# rplL (Large ribosomal subunit protein bL12), Zymomonas mobilis

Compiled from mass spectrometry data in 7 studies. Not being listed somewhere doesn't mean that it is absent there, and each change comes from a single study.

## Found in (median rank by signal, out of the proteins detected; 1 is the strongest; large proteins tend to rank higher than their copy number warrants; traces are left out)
  cultured cells — #31 of 1500 (7 studies, 10 to 74)

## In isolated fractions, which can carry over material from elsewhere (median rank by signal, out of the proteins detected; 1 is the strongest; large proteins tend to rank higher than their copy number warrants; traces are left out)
  cultured cells, culture medium — #21 of 1200 (1 study)

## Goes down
  cellobiose-adapted growth vs glucose growth — cell pellets of Zymomonas mobilis ZM4 expressing Caulobacter crescentus glycosyl hydrolase GH3 — 1.8-fold (n=3)
  0.8 M ethanol vs untreated minimal medium — Zymomonas mobilis ZM4 cultures grown anaerobically — 1.5-fold (n=3)